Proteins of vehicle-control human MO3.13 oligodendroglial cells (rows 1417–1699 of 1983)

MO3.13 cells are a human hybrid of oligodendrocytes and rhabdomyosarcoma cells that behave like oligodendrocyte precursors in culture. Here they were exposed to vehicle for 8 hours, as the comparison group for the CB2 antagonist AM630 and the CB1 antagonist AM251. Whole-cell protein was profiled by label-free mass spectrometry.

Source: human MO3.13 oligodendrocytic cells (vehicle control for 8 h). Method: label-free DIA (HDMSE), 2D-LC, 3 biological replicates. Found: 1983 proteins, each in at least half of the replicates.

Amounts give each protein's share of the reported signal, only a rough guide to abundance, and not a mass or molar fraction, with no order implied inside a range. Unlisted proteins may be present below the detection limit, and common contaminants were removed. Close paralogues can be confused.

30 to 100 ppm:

| gene | accession | protein name |
| --- | --- | --- |
| ABCF1 | Q8NE71 | ATP-binding cassette sub-family F member 1 |
| ACOT2/ACOT1 | P49753 | Acyl-coenzyme A thioesterase 2, mitochondrial |
| ACTR3B/ACTR3C | Q9P1U1 | Actin-related protein 3B |
| ADPGK | Q9BRR6 | ADP-dependent glucokinase |
| ADPRS | Q9NX46 | ADP-ribosylhydrolase ARH3 |
| AKR7A2/AKR7L | O43488 | Aflatoxin B1 aldehyde reductase member 2 |
| ALDH1B1 | P30837 | Aldehyde dehydrogenase X, mitochondrial |
| ALDH2/ALDH1A2 | P05091 | Aldehyde dehydrogenase, mitochondrial |
| AP2A1 | O95782 | AP-2 complex subunit alpha-1 |
| AP2A2 | O94973 | AP-2 complex subunit alpha-2 |
| AP2M1 | Q96CW1 | AP-2 complex subunit mu |
| APEH | P13798 | Acylamino-acid-releasing enzyme |
| ARGLU1 | Q9NWB6 | Arginine and glutamate-rich protein 1 |
| ARHGEF18 | Q6ZSZ5 | Rho guanine nucleotide exchange factor 18 |
| ARMC1 | Q9NVT9 | Armadillo repeat-containing protein 1 |
| ARPC1B | O15143 | Actin-related protein 2/3 complex subunit 1B |
| ARPP19/ENSA | P56211 | cAMP-regulated phosphoprotein 19 |
| ATAD3B | Q5T9A4 | ATPase family AAA domain-containing protein 3B |
| ATP10B | O94823 | Phospholipid-transporting ATPase VB |
| ATP2A2/ATP2A1 | P16615 | Sarcoplasmic/endoplasmic reticulum calcium ATPase 2 |
| ATP2B2 | Q01814 | Plasma membrane calcium-transporting ATPase 2 |
| ATP2B3 | Q16720 | Plasma membrane calcium-transporting ATPase 3 |
| ATP2B4 | P23634 | Plasma membrane calcium-transporting ATPase 4 |
| ATP5MG | O75964 | ATP synthase F(0) complex subunit g, mitochondrial |
| BAG4 | O95429 | BAG family molecular chaperone regulator 4 |
| BCL2L13 | Q9BXK5 | Bcl-2-like protein 13 |
| BLVRB | P30043 | Flavin reductase (NADPH) |
| BMS1 | Q14692 | Ribosome biogenesis protein BMS1 homolog |
| BRAT1 | Q6PJG6 | Integrator complex assembly factor BRAT1 |
| BRF1 | Q92994 | Transcription factor IIIB 90 kDa subunit |
| BUD31 | P41223 | Protein BUD31 homolog |
| C12orf57 | Q99622 | Protein C10 |
| CAMK2B/CAMK2G/CAMK2D/… | Q13554 | Calcium/calmodulin-dependent protein kinase type II subunit beta |
| CAT | P04040 | Catalase |
| CCDC124 | Q96CT7 | Coiled-coil domain-containing protein 124 |
| CCDC88C | Q9P219 | Protein Daple |
| CD2BP2 | O95400 | CD2 antigen cytoplasmic tail-binding protein 2 |
| CD320 | Q9NPF0 | CD320 antigen |
| CDK1 | P06493 | Cyclin-dependent kinase 1 |
| CDV3 | Q9UKY7 | Protein CDV3 homolog |
| CEP170/CEP170P1 | Q5SW79 | Centrosomal protein of 170 kDa |
| CFAP45 | Q9UL16 | Cilia- and flagella-associated protein 45 |
| CHD2 | O14647 | Chromodomain-helicase-DNA-binding protein 2 |
| CHD6 | Q8TD26 | Chromodomain-helicase-DNA-binding protein 6 |
| CHMP1A | Q9HD42 | Charged multivesicular body protein 1a |
| CHMP4B/CHMP4C | Q9H444 | Charged multivesicular body protein 4b |
| CHTOP | Q9Y3Y2 | Chromatin target of PRMT1 protein |
| CLASP1 | Q7Z460 | CLIP-associating protein 1 |
| CLASP2 | O75122 | CLIP-associating protein 2 |
| CNBP | P62633 | CCHC-type zinc finger nucleic acid binding protein |
| CNDP2 | Q96KP4 | Cytosolic non-specific dipeptidase |
| CNPY3 | Q9BT09 | Protein canopy homolog 3 |
| COIL | P38432 | Coilin |
| COL14A1 | Q05707 | Collagen alpha-1(XIV) chain |
| COX17 | Q14061 | Cytochrome c oxidase copper chaperone |
| COX6C | P09669 | Cytochrome c oxidase subunit 6C |
| CPOX | P36551 | Oxygen-dependent coproporphyrinogen-III oxidase, mitochondrial |
| CPSF6 | Q16630 | Cleavage and polyadenylation specificity factor subunit 6 |
| CRMP1 | Q14194 | Dihydropyrimidinase-related protein 1 |
| CSNK2A2 | P19784 | Casein kinase II subunit alpha' |
| CSRP1 | P21291 | Cysteine and glycine-rich protein 1 |
| CSTF2T | Q9H0L4 | Cleavage stimulation factor subunit 2 tau variant |
| CTCF | P49711 | Transcriptional repressor CTCF |
| CTNNA1/CTNNA2 | P35221 | Catenin alpha-1 |
| CTNNB1 | P35222 | Catenin beta-1 |
| CTNNBL1 | Q8WYA6 | Beta-catenin-like protein 1 |
| CUX1 | P39880 | Homeobox protein cut-like 1 |
| CYC1 | P08574 | Cytochrome c1, heme protein, mitochondrial |
| DAP | P51397 | Death-associated protein 1 |
| DAXX | Q9UER7 | Death domain-associated protein 6 |
| DCTN3 | O75935 | Dynactin subunit 3 |
| DDX23 | Q9BUQ8 | Probable ATP-dependent RNA helicase DDX23 |
| DEK | P35659 | Protein DEK |
| DENND2C | Q68D51 | DENN domain-containing protein 2C |
| DKC1 | O60832 | H/ACA ribonucleoprotein complex subunit DKC1 |
| DLAT | P10515 | Dihydrolipoyllysine-residue acetyltransferase component of pyruvate dehydrogenase complex, mitochondrial |
| DMAP1 | Q9NPF5 | DNA methyltransferase 1-associated protein 1 |
| DNAH9 | Q9NYC9 | Dynein axonemal heavy chain 9 |
| DNAJB1 | P25685 | DnaJ homolog subfamily B member 1 |
| DOHH | Q9BU89 | Deoxyhypusine hydroxylase |
| DPYSL3 | Q14195 | Dihydropyrimidinase-related protein 3 |
| DTYMK | P23919 | Thymidylate kinase |
| DYNC1LI2 | O43237 | Cytoplasmic dynein 1 light intermediate chain 2 |
| EBAG9 | O00559 | Receptor-binding cancer antigen expressed on SiSo cells |
| EBNA1BP2 | Q99848 | Probable rRNA-processing protein EBP2 |
| EEA1 | Q15075 | Early endosome antigen 1 |
| EIF2B2 | P49770 | Translation initiation factor eIF2B subunit beta |
| EIF2S1 | P05198 | Eukaryotic translation initiation factor 2 subunit 1 |
| EIF4E/EIF4E1B | P06730 | Eukaryotic translation initiation factor 4E |
| EIF4EBP2 | Q13542 | Eukaryotic translation initiation factor 4E-binding protein 2 |
| EMC2 | Q15006 | ER membrane protein complex subunit 2 |
| EMD | P50402 | Emerin |
| EML4 | Q9HC35 | Echinoderm microtubule-associated protein-like 4 |
| EPB41L2 | O43491 | Band 4.1-like protein 2 |
| ERCC6L2 | Q5T890 | DNA excision repair protein ERCC-6-like 2 |
| ERLIN1 | O75477 | Erlin-1 |
| ERO1A | Q96HE7 | ERO1-like protein alpha |
| ETF1 | P62495 | Eukaryotic peptide chain release factor subunit 1 |
| FABP3/PMP2 | P05413 | Fatty acid-binding protein, heart |
| FABP5 | Q01469 | Fatty acid-binding protein 5 |
| FDFT1 | P37268 | Squalene synthase |
| FIS1 | Q9Y3D6 | Mitochondrial fission 1 protein |
| FKBP1A | P62942 | Peptidyl-prolyl cis-trans isomerase FKBP1A |
| FSTL1 | Q12841 | Follistatin-related protein 1 |
| GALK1 | P51570 | Galactokinase |
| GCK | P35557 | Hexokinase-4 |
| GGCT | O75223 | Gamma-glutamylcyclotransferase |
| GGH | Q92820 | Gamma-glutamyl hydrolase |
| GINS2 | Q9Y248 | DNA replication complex GINS protein PSF2 |
| GLUD2 | P49448 | Glutamate dehydrogenase 2, mitochondrial |
| GNAS | Q5JWF2 | Guanine nucleotide-binding protein G(s) subunit alpha isoforms XLas |
| GPC1 | P35052 | Glypican-1 |
| GPR179 | Q6PRD1 | Probable G-protein coupled receptor 179 |
| GSTM5/GSTM2/GSTM1 | P46439 | Glutathione S-transferase Mu 5 |
| GTF2B | Q00403 | Transcription initiation factor IIB |
| GTF2F1 | P35269 | General transcription factor IIF subunit 1 |
| GTF3C4 | Q9UKN8 | General transcription factor 3C polypeptide 4 |
| H2AC21 | Q8IUE6 | Histone H2A type 2-B |
| HCLS1 | P14317 | Hematopoietic lineage cell-specific protein |
| HDGFL1 | Q5TGJ6 | Hepatoma-derived growth factor-like protein 1 |
| HMGCS2 | P54868 | Hydroxymethylglutaryl-CoA synthase, mitochondrial |
| HMMR | O75330 | Hyaluronan mediated motility receptor |
| HNRNPA1L2 | Q32P51 | Heterogeneous nuclear ribonucleoprotein A1-like 2 |
| HSPBP1 | Q9NZL4 | Hsp70-binding protein 1 |
| IGF2 | P01344 | Insulin-like growth factor 2 |
| IQGAP1/SIM1 | P46940 | Ras GTPase-activating-like protein IQGAP1 |
| ITGB1 | P05556 | Integrin beta-1 |
| ITPRID2 | P28290 | Protein ITPRID2 |
| KMT2A | Q03164 | Histone-lysine N-methyltransferase 2A |
| KMT2C | Q8NEZ4 | Histone-lysine N-methyltransferase 2C |
| KRT8 | P05787 | Keratin, type II cytoskeletal 8 |
| LDHAL6B | Q9BYZ2 | L-lactate dehydrogenase A-like 6B |
| LIN7A/LIN7C | O14910 | Protein lin-7 homolog A |
| LRRC40 | Q9H9A6 | Leucine-rich repeat-containing protein 40 |
| LRRFIP1 | Q32MZ4 | Leucine-rich repeat flightless-interacting protein 1 |
| LSM6 | P62312 | U6 snRNA-associated Sm-like protein LSm6 |
| LUC7L | Q9NQ29 | Putative RNA-binding protein Luc7-like 1 |
| MAD2L1 | Q13257 | Mitotic spindle assembly checkpoint protein MAD2A |
| MAP3K5 | Q99683 | Mitogen-activated protein kinase kinase kinase 5 |
| MAPK14 | Q16539 | Mitogen-activated protein kinase 14 |
| MAZ | P56270 | Myc-associated zinc finger protein |
| MIIP | Q5JXC2 | Migration and invasion-inhibitory protein |
| MMS19 | Q96T76 | MMS19 nucleotide excision repair protein homolog |
| MMUT | P22033 | Methylmalonyl-CoA mutase, mitochondrial |
| MPG | P29372 | DNA-3-methyladenine glycosylase |
| MPHOSPH8 | Q99549 | M-phase phosphoprotein 8 |
| MPST | P25325 | 3-mercaptopyruvate sulfurtransferase |
| MRPL12 | P52815 | Large ribosomal subunit protein bL12m |
| MRPL28 | Q13084 | Large ribosomal subunit protein bL28m |
| MRPS34 | P82930 | Small ribosomal subunit protein mS34 |
| MRRF | Q96E11 | Ribosome-recycling factor, mitochondrial |
| MT1X | P80297 | Metallothionein-1X |
| MTAP | Q13126 | S-methyl-5'-thioadenosine phosphorylase |
| MTCH1 | Q9NZJ7 | Mitochondrial carrier homolog 1 |
| MTHFD1L | Q6UB35 | Monofunctional C1-tetrahydrofolate synthase, mitochondrial |
| MYG1 | Q9HB07 | MYG1 exonuclease |
| MYH11 | P35749 | Myosin-11 |
| MYH14/ATP8A1 | Q7Z406 | Myosin-14 |
| MYO7A | Q13402 | Unconventional myosin-VIIa |
| MYO9A | B2RTY4 | Unconventional myosin-IXa |
| NAA10 | P41227 | N-alpha-acetyltransferase 10 |
| NAA15 | Q9BXJ9 | N-alpha-acetyltransferase 15, NatA auxiliary subunit |
| NAPA | P54920 | Alpha-soluble NSF attachment protein |
| NDUFB5 | O43674 | NADH dehydrogenase [ubiquinone] 1 beta subcomplex subunit 5, mitochondrial |
| NDUFS2 | O75306 | NADH dehydrogenase [ubiquinone] iron-sulfur protein 2, mitochondrial |
| NDUFS8 | O00217 | NADH dehydrogenase [ubiquinone] iron-sulfur protein 8, mitochondrial |
| NDUFV1 | P49821 | NADH dehydrogenase [ubiquinone] flavoprotein 1, mitochondrial |
| NEFL | P07196 | Neurofilament light polypeptide |
| NELFE | P18615 | Negative elongation factor E |
| NOP58 | Q9Y2X3 | Nucleolar protein 58 |
| NOSIP | Q9Y314 | Nitric oxide synthase-interacting protein |
| NPEPPSL1 | A6NEC2 | Puromycin-sensitive aminopeptidase-like protein |
| NPM3 | O75607 | Nucleoplasmin-3 |
| NT5DC1 | Q5TFE4 | 5'-nucleotidase domain-containing protein 1 |
| NTMT1 | Q9BV86 | N-terminal Xaa-Pro-Lys N-methyltransferase 1 |
| NTPCR | Q9BSD7 | Cancer-related nucleoside-triphosphatase |
| NUP43 | Q8NFH3 | Nucleoporin Nup43 |
| OCIAD1 | Q9NX40 | OCIA domain-containing protein 1 |
| PACSIN2 | Q9UNF0 | Protein kinase C and casein kinase substrate in neurons protein 2 |
| PAF1 | Q8N7H5 | RNA polymerase II-associated factor 1 homolog |
| PAIP2 | Q9BPZ3 | Polyadenylate-binding protein-interacting protein 2 |
| PARP1 | P09874 | Poly [ADP-ribose] polymerase 1 |
| PAWR | Q96IZ0 | PRKC apoptosis WT1 regulator protein |
| PBRM1 | Q86U86 | Protein polybromo-1 |
| PDLIM7 | Q9NR12 | PDZ and LIM domain protein 7 |
| PIN4 | Q9Y237 | Peptidyl-prolyl cis-trans isomerase NIMA-interacting 4 |
| PKP3 | Q9Y446 | Plakophilin-3 |
| PLBD1 | Q6P4A8 | Phospholipase B-like 1 |
| POLA2 | Q14181 | DNA polymerase alpha subunit B |
| POLD1 | P28340 | DNA polymerase delta catalytic subunit |
| POLR2B | P30876 | DNA-directed RNA polymerase II subunit RPB2 |
| PPIAL4E/PPIAL4F/PPIAL4D | A0A075B759 | Peptidyl-prolyl cis-trans isomerase A-like 4E |
| PPM1F | P49593 | Protein phosphatase 1F |
| PPP1R12A | O14974 | Protein phosphatase 1 regulatory subunit 12A |
| PPP1R18 | Q6NYC8 | Phostensin |
| PPP4R1 | Q8TF05 | Serine/threonine-protein phosphatase 4 regulatory subunit 1 |
| PPP4R2 | Q9NY27 | Serine/threonine-protein phosphatase 4 regulatory subunit 2 |
| PPP5C | P53041 | Serine/threonine-protein phosphatase 5 |
| PQBP1 | O60828 | Polyglutamine-binding protein 1 |
| PRKACA/PRKACB | P17612 | cAMP-dependent protein kinase catalytic subunit alpha |
| PRKCG/PRKCB | P05129 | Protein kinase C gamma type |
| PRPF31 | Q8WWY3 | U4/U6 small nuclear ribonucleoprotein Prp31 |
| PRPF38A | Q8NAV1 | Pre-mRNA-splicing factor 38A |
| PSMD8 | P48556 | 26S proteasome non-ATPase regulatory subunit 8 |
| PSMD9 | O00233 | 26S proteasome non-ATPase regulatory subunit 9 |
| PTCD3 | Q96EY7 | Small ribosomal subunit protein mS39 |
| PYCR1 | P32322 | Pyrroline-5-carboxylate reductase 1, mitochondrial |
| PYM1 | Q9BRP8 | Partner of Y14 and mago |
| QDPR | P09417 | Dihydropteridine reductase |
| RAP1GDS1 | P52306 | Rap1 GTPase-GDP dissociation stimulator 1 |
| RB1CC1 | Q8TDY2 | RB1-inducible coiled-coil protein 1 |
| RBM10 | P98175 | RNA-binding protein 10 |
| RBM15 | Q96T37 | RNA-binding protein 15 |
| RBM4/RBM4B | Q9BWF3 | RNA-binding protein 4 |
| RCC1 | P18754 | Regulator of chromosome condensation |
| RET | P07949 | Proto-oncogene tyrosine-protein kinase receptor Ret |
| REXO2 | Q9Y3B8 | Oligoribonuclease, mitochondrial |
| RIF1 | Q5UIP0 | Telomere-associated protein RIF1 |
| RNASEH2A | O75792 | Ribonuclease H2 subunit A |
| RNF114 | Q9Y508 | E3 ubiquitin-protein ligase RNF114 |
| RO60 | P10155 | RNA-binding protein RO60 |
| RPE | Q96AT9 | Ribulose-phosphate 3-epimerase |
| RPIA | P49247 | Ribose-5-phosphate isomerase |
| RPL17 | P18621 | Large ribosomal subunit protein uL22 |
| RRS1 | Q15050 | Ribosome biogenesis regulatory protein homolog |
| RYR2 | Q92736 | Ryanodine receptor 2 |
| SAFB2 | Q14151 | Scaffold attachment factor B2 |
| SAP30BP | Q9UHR5 | SAP30-binding protein |
| SART1 | O43290 | U4/U6.U5 tri-snRNP-associated protein 1 |
| SCAF11 | Q99590 | Protein SCAF11 |
| SCD | O00767 | Stearoyl-CoA desaturase |
| SCO1 | O75880 | Protein SCO1 homolog, mitochondrial |
| SEC24C | P53992 | Protein transport protein Sec24C |
| SEPTIN6 | Q14141 | Septin-6 |
| SH2B2 | O14492 | SH2B adapter protein 2 |
| SKIC8 | Q9GZS3 | Superkiller complex protein 8 |
| SLC25A1 | P53007 | Tricarboxylate transport protein, mitochondrial |
| SLC25A6/SLC25A4 | P12236 | ADP/ATP translocase 3 |
| SMARCA4 | P51532 | SWI/SNF-related matrix-associated actin-dependent regulator of chromatin subfamily A member 4 |
| SNX2 | O60749 | Sorting nexin-2 |
| SNX3 | O60493 | Sorting nexin-3 |
| SOD2 | P04179 | Superoxide dismutase [Mn], mitochondrial |
| SPART | Q8N0X7 | Spartin |
| SRI | P30626 | Sorcin |
| SRSF8 | Q9BRL6 | Serine/arginine-rich splicing factor 8 |
| STAT3 | P40763 | Signal transducer and activator of transcription 3 |
| STK26 | Q9P289 | Serine/threonine-protein kinase 26 |
| STUB1 | Q9UNE7 | E3 ubiquitin-protein ligase CHIP |
| STX19 | Q8N4C7 | Syntaxin-19 |
| SULT1A1/SULT1A2/SULT1A3/… | P50225 | Sulfotransferase 1A1 |
| SUPT16H | Q9Y5B9 | FACT complex subunit SPT16 |
| TBC1D2B | Q9UPU7 | TBC1 domain family member 2B |
| TBL1X | O60907 | F-box-like/WD repeat-containing protein TBL1X |
| TCERG1 | O14776 | Transcription elongation regulator 1 |
| TDRD3 | Q9H7E2 | Tudor domain-containing protein 3 |
| TDRD6 | O60522 | Tudor domain-containing protein 6 |
| TIMM50 | Q3ZCQ8 | Mitochondrial import inner membrane translocase subunit TIM50 |
| TMED2 | Q15363 | Transmembrane emp24 domain-containing protein 2 |
| TNKS1BP1 | Q9C0C2 | 182 kDa tankyrase-1-binding protein |
| TOR1AIP1 | Q5JTV8 | Torsin-1A-interacting protein 1 |
| TRHDE | Q9UKU6 | Thyrotropin-releasing hormone-degrading ectoenzyme |
| TRIP11 | Q15643 | Thyroid receptor-interacting protein 11 |
| TSEN34 | Q9BSV6 | tRNA-splicing endonuclease subunit Sen34 |
| TUBG1/TUBG2 | P23258 | Tubulin gamma-1 chain |
| UBE2C | O00762 | Ubiquitin-conjugating enzyme E2 C |
| UBE3A | Q05086 | Ubiquitin-protein ligase E3A |
| UBL5 | Q9BZL1 | Ubiquitin-like protein 5 |
| UNC119B | A6NIH7 | Protein unc-119 homolog B |
| UQCRB | P14927 | Cytochrome b-c1 complex subunit 7 |
| URI1 | O94763 | Unconventional prefoldin RPB5 interactor 1 |
| UTP14A | Q9BVJ6 | U3 small nucleolar RNA-associated protein 14 homolog A |
| VAC14 | Q08AM6 | Protein VAC14 homolog |
| VPS29 | Q9UBQ0 | Vacuolar protein sorting-associated protein 29 |
| WDHD1 | O75717 | WD repeat and HMG-box DNA-binding protein 1 |
| WDR18 | Q9BV38 | WD repeat-containing protein 18 |
| WDR82 | Q6UXN9 | WD repeat-containing protein 82 |
| WRN | Q14191 | Bifunctional 3'-5' exonuclease/ATP-dependent helicase WRN |
| YBX2 | Q9Y2T7 | Y-box-binding protein 2 |
| YTHDF2 | Q9Y5A9 | YTH domain-containing family protein 2 |
| ZNF207 | O43670 | BUB3-interacting and GLEBS motif-containing protein ZNF207 |
| ZNF326 | Q5BKZ1 | DBIRD complex subunit ZNF326 |
| ZNF428 | Q96B54 | Zinc finger protein 428 |
| ZNF616 | Q08AN1 | Zinc finger protein 616 |